## Tear proteome change 18 h after corneal abrasion in female Pax6+/- mice

Adult female mice heterozygous for a Pax6 loss-of-function allele, a model of aniridia, had the corneal epithelium of the right eye removed by abrasion. Tears from that eye 18 h later were compared with tears from the same eyes before injury. Pax6 heterozygosity impairs limbal stem cells and the lacrimal gland, which may alter how the ocular surface responds to wounding.

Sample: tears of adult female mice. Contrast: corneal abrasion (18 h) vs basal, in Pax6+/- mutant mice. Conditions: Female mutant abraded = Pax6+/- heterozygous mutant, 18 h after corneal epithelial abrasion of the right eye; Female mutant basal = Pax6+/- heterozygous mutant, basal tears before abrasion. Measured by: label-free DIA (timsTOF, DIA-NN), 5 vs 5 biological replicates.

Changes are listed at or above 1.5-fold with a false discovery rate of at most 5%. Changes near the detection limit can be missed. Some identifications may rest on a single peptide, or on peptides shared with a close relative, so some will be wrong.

Of 1899 proteins tested, 111 were higher and 66 lower in “Female mutant abraded” than in “Female mutant basal”.

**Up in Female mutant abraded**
symbol,accession,name,fold,replicates agreeing
Apoa1,Q00623,Apolipoprotein A-I,91×,5/5
Apoa4,P06728,Apolipoprotein A-IV,53×,5/5
Serpina3k,P07759,Serine protease inhibitor A3K,49×,5/5
Serpina6,Q06770,Corticosteroid-binding globulin,45×,5/5
Serpina1b,P22599,Alpha-1-antitrypsin 1-2,43×,5/5
Fgg,Q8VCM7,Fibrinogen gamma chain,43×,5/5
Hpx,Q91X72,Hemopexin,41×,5/5
Ces1c,P23953,Carboxylesterase 1C,40×,5/5
Kng1,O08677,Kininogen-1,39×,5/5
Alb,P07724,Albumin,38×,5/5
Serpina1c,Q00896,Alpha-1-antitrypsin 1-3,38×,5/5
Tf,Q921I1,Serotransferrin,35×,5/5
A1bg,Q19LI2,Alpha-1B-glycoprotein,35×,5/5
Fetub,Q9QXC1,Fetuin-B,33×,5/5
Ttr,P07309,Transthyretin,33×,5/5
Ahsg,P29699,Alpha-2-HS-glycoprotein,32×,5/5
Fga,E9PV24,Fibrinogen alpha chain,29×,5/5
P03987,P03987,Ig gamma-3 chain C region,29×,5/5
Plg,P20918,Plasminogen,28×,5/5
Gc,P21614,Vitamin D-binding protein,26×,5/5
C3,P01027,Complement C3,24×,5/5
Serpina1d,Q00897,Alpha-1-antitrypsin 1-4,24×,5/5
Ighg2b,P01867,Immunoglobulin heavy constant gamma 2B,22×,5/5
Ighg/Ighg2a,P01863,"Ig gamma-2A chain C region, A allele",21×,5/5
Apoh,Q01339,Beta-2-glycoprotein 1,19×,5/5
S100a9,P31725,Protein S100-A9,19×,5/5
Serpina3n,Q91WP6,Serine protease inhibitor A3N,19×,5/5
Cp,Q61147,Ceruloplasmin,17×,5/5
Serpinf2,Q61247,Alpha-2-antiplasmin,16×,5/5
Fn1,P11276,Fibronectin,16×,5/5
Serpinc1,P32261,Antithrombin-III,16×,5/5
Cfd,P03953,Complement factor D,15×,5/5
F2,P19221,Prothrombin,14×,5/5
Inhca,Q9DBD0,Inhibitor of carbonic anhydrase,11×,5/5
Apoc3,P33622,Apolipoprotein C-III,10×,5/5
Cfb,P04186,Complement factor B,10×,5/5
S100a8,P27005,Protein S100-A8,10×,5/5
Lcn2,P11672,Neutrophil gelatinase-associated lipocalin,8.8×,5/5
Serping1,P97290,Plasma protease C1 inhibitor,8.3×,5/5
Apcs,P12246,Serum amyloid P-component,7.8×,5/5
Lcp1,Q61233,Plastin-2,6.2×,5/5
Cfi,Q61129,Complement factor I,6×,5/5
Ptgds,O09114,Prostaglandin-H2 D-isomerase,5.7×,5/5
C4b,P01029,Complement C4-B,5.5×,5/5
Serpinf1,P97298,Pigment epithelium-derived factor,5×,5/5
Azgp1,Q64726,Zinc-alpha-2-glycoprotein,4.4×,5/5
Eif3g,Q9Z1D1,Eukaryotic translation initiation factor 3 subunit G,4.3×,3/3
P01806,P01806,Ig heavy chain V region 441,4.2×,5/5
B2m,P01887,Beta-2-microglobulin,4.1×,5/5
Chi3l1,Q61362,Chitinase-3-like protein 1,3.7×,5/5
Agt,P11859,Angiotensinogen,3.6×,5/5
Itih2,Q61703,Inter-alpha-trypsin inhibitor heavy chain H2,3.5×,5/5
Msn,P26041,Moesin,3.5×,5/5
Lbp,Q61805,Lipopolysaccharide-binding protein,3.4×,5/5
Gsn,P13020,Gelsolin,3.2×,5/5
H2-Q10,P01898,"H-2 class I histocompatibility antigen, Q10 alpha chain",3×,5/5
Stmn1,P54227,Stathmin,2.9×,5/5
Leg1,Q8C6C9,Protein LEG1 homolog,2.8×,5/5
Rptn,P97347,Repetin,2.8×,5/5
Cfl1,P18760,Cofilin-1,2.8×,5/5
Aprt,P08030,Adenine phosphoribosyltransferase,2.7×,5/5
Cyrib,Q921M7,CYFIP-related Rac1 interactor B,2.3×,5/5
Lifr,P42703,Leukemia inhibitory factor receptor,2.2×,5/5
Dmbt1,Q60997,Scavenger receptor cysteine-rich domain-containing protein DMBT1,2.1×,5/5
Paics,Q9DCL9,Bifunctional phosphoribosylaminoimidazole carboxylase/phosphoribosylaminoimidazole succinocarboxamide synthetase,2.1×,5/5
Hmgcs1,Q8JZK9,"Hydroxymethylglutaryl-CoA synthase, cytoplasmic",2×,4/4
Casp6,O08738,Caspase-6,1.9×,4/4
Lta4h,P24527,Leukotriene A-4 hydrolase,1.9×,5/5
Nedd4,P46935,E3 ubiquitin-protein ligase NEDD4,1.9×,4/4
Actn1,Q7TPR4,Alpha-actinin-1,1.8×,5/5
Acot7,Q91V12,Cytosolic acyl coenzyme A thioester hydrolase,1.7×,5/5
Nap1l1,P28656,Nucleosome assembly protein 1-like 1,1.6×,5/5

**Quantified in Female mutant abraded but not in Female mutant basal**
gene,accession,protein name,replicates detected
Fgb,Q8K0E8,Fibrinogen beta chain,5/5
Afm,O89020,Afamin,5/5
Ambp,Q07456,Protein AMBP,5/5
F13a1,Q8BH61,Coagulation factor XIII A chain,5/5
C9,P06683,Complement component C9,4/5
Ogn,Q62000,Mimecan,5/5
Tgfbi,P82198,Transforming growth factor-beta-induced protein ig-h3,5/5
Itih1,Q61702,Inter-alpha-trypsin inhibitor heavy chain H1,5/5
Kera,O35367,Keratocan,5/5
Selenop,P70274,Selenoprotein P,5/5
F10,O88947,Coagulation factor X,5/5
Apoa2,P09813,Apolipoprotein A-II,5/5
Apoc1,P34928,Apolipoprotein C-I,5/5
F12,Q80YC5,Coagulation factor XII,5/5
Klkb1,P26262,Plasma kallikrein,5/5
Serpina1e,Q00898,Alpha-1-antitrypsin 1-5,4/5
Pglyrp2,Q8VCS0,N-acetylmuramoyl-L-alanine amidase,5/5
Orm2,P07361,Alpha-1-acid glycoprotein 2,4/5
Cpn1,Q9JJN5,Carboxypeptidase N catalytic chain,5/5
Mbl2,P41317,Mannose-binding protein C,4/5
Serpina10,Q8R121,Protein Z-dependent protease inhibitor,5/5
C8a,Q8K182,Complement component C8 alpha chain,4/5
C8g,Q8VCG4,Complement component C8 gamma chain,4/5
Saa4,P31532,Serum amyloid A-4 protein,4/5
Fbln5,Q9WVH9,Fibulin-5,5/5
Clec3b,P43025,Tetranectin,5/5
Igfals,P70389,Insulin-like growth factor-binding protein complex acid labile subunit,5/5
Amy1,P00687,Alpha-amylase 1,5/5
Col17a1,Q07563,Collagen alpha-1(XVII) chain,4/5
Thbs1,P35441,Thrombospondin-1,4/5
Col12a1,Q60847,Collagen alpha-1(XII) chain,5/5
Comp/Thbs4,Q9R0G6,Cartilage oligomeric matrix protein,4/5
Itgb4,A2A863,Integrin beta-4,5/5
Dkk3,Q9QUN9,Dickkopf-related protein 3,4/5
Itga6,Q61739,Integrin alpha-6,5/5
Cmpk2,Q3U5Q7,"UMP-CMP kinase 2, mitochondrial",4/5
Rbp3,P49194,Retinol-binding protein 3,4/5
Lcat,P16301,Phosphatidylcholine-sterol acyltransferase,4/5
Mcm7,Q61881,DNA replication licensing factor MCM7,4/5

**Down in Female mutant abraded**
symbol,accession,protein name,fold,replicates agreeing
Plekhs1,Q8BW88,Pleckstrin homology domain-containing family S member 1,3.1×,5/5
Aqp5,Q9WTY4,Aquaporin-5,2.6×,5/5
Aif1l,Q9EQX4,Allograft inflammatory factor 1-like,2.6×,2/2
Ocm,P51879,Oncomodulin,2.6×,5/5
Gbp2,Q9Z0E6,Guanylate-binding protein 2,2.4×,5/5
Gsto1,O09131,Glutathione S-transferase omega-1,2.3×,5/5
Anxa9,Q9JHQ0,Annexin A9,2.3×,4/4
Nccrp1,G3X9C2,F-box only protein 50,2.2×,5/5
Akr1b7,P21300,Aldo-keto reductase family 1 member B7,2.2×,5/5
Upk1b,Q9Z2C6,Uroplakin-1b,2.2×,5/5
Eps8l2,Q99K30,Epidermal growth factor receptor kinase substrate 8-like protein 2,2.2×,5/5
Aldh3b2,E9Q3E1,Aldehyde dehydrogenase family 3 member B2,2.1×,5/5
Dtx3l,Q3UIR3,E3 ubiquitin-protein ligase DTX3L,2.1×,4/4
Ifitm1,Q9D103,Interferon-induced transmembrane protein 1,2.1×,5/5
Upk3bl1,Q9D701,Uroplakin-3b-like protein 1,2×,5/5
Muc4,Q8JZM8,Mucin-4,2×,5/5
Wdr26,Q8C6G8,WD repeat-containing protein 26,2×,4/4
Znf185,Q62394,Zinc finger protein 185,2×,5/5
Cda,P56389,Cytidine deaminase,1.9×,5/5
Cmah,Q61419,Cytidine monophosphate-N-acetylneuraminic acid hydroxylase,1.9×,5/5
Kbtbd11,Q8BNW9,Kelch repeat and BTB domain-containing protein 11,1.9×,3/3
Rbp2,Q08652,Retinol-binding protein 2,1.9×,5/5
Mab21l4,Q8CEZ4,Protein mab-21-like 4,1.9×,5/5
Tjp3,Q9QXY1,Tight junction protein ZO-3,1.9×,5/5
Gfpt1,P47856,Glutamine--fructose-6-phosphate aminotransferase [isomerizing] 1,1.8×,5/5
Upp1,P52624,Uridine phosphorylase 1,1.8×,5/5
Casp7,P97864,Caspase-7,1.8×,5/5
Gltp,Q9JL62,Glycolipid transfer protein,1.8×,5/5
Ptgr1,Q91YR9,Prostaglandin reductase 1,1.8×,5/5
Stfa1,P35175,Stefin-1,1.8×,5/5
Tjp1,P39447,Tight junction protein 1,1.8×,4/4
Septin5,Q9Z2Q6,Septin-5,1.8×,5/5
Myh14,Q6URW6,Myosin-14,1.7×,5/5
Myo6,Q64331,Unconventional myosin-VI,1.7×,5/5
Ppl,Q9R269,Periplakin,1.7×,5/5
Evpl,Q9D952,Envoplakin,1.7×,5/5
Gmds,Q8K0C9,"GDP-mannose 4,6 dehydratase",1.7×,5/5
Sarg,Q8BI29,Specifically androgen-regulated gene protein,1.7×,4/4
Eps8l1,Q8R5F8,Epidermal growth factor receptor kinase substrate 8-like protein 1,1.7×,5/5
Gpcpd1,Q8C0L9,Glycerophosphocholine phosphodiesterase GPCPD1,1.7×,4/4
Scin,Q60604,Scinderin,1.6×,5/5
Frk,Q922K9,Tyrosine-protein kinase FRK,1.6×,3/3
Trex2,Q9R1A9,Three prime repair exonuclease 2,1.6×,4/4
Padi1,Q9Z185,Protein-arginine deiminase type-1,1.6×,5/5
Tjp2,Q9Z0U1,Tight junction protein 2,1.6×,5/5
Capn1,O35350,Calpain-1 catalytic subunit,1.6×,5/5
Actn4,P57780,Alpha-actinin-4,1.6×,5/5
Phyhip,Q8K0S0,Phytanoyl-CoA hydroxylase-interacting protein,1.6×,5/5
S100a11,P50543,Protein S100-A11,1.6×,5/5
Cmas,Q99KK2,N-acylneuraminate cytidylyltransferase,1.6×,5/5
Capns1,O88456,Calpain small subunit 1,1.6×,5/5
Aacs,Q9D2R0,Acetoacetyl-CoA synthetase,1.6×,5/5
Epb41l1,Q9Z2H5,Band 4.1-like protein 1,1.6×,5/5
Muc1,Q02496,Mucin-1,1.6×,5/5
Slc25a24,Q8BMD8,Mitochondrial adenyl nucleotide antiporter SLC25A24,1.6×,5/5
Akr1a1,Q9JII6,Aldo-keto reductase family 1 member A1,1.6×,5/5
Acadl,P51174,"Long-chain specific acyl-CoA dehydrogenase, mitochondrial",1.6×,5/5
Serpinb8,O08800,Serpin B8,1.5×,5/5
Uba7,Q9DBK7,Ubiquitin-like modifier-activating enzyme 7,1.5×,4/4
Scel,Q9EQG3,Sciellin,1.5×,5/5
Cab39,Q06138,Calcium-binding protein 39,1.5×,5/5
Anxa11,P97384,Annexin A11,1.5×,5/5
Arl1,P61211,ADP-ribosylation factor-like protein 1,1.5×,5/5

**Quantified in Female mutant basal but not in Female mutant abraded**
gene,accession,name,replicates detected
Ndrg2,Q9QYG0,Protein NDRG2,4/5
Wfs1,P56695,Wolframin,5/5
Bcas1,Q80YN3,Breast carcinoma-amplified sequence 1 homolog,4/5

The increases are dominated by plasma proteins, including apolipoproteins A-I and A-IV, serpins, fibrinogen chains, complement components, albumin and transferrin. This points to substantial plasma exudation onto the wounded eye. Stromal proteins (keratocan, mimecan, TGFBI) appear only after injury, while epithelial proteins such as aquaporin-5, mucin-4, uroplakins and envoplakin decrease.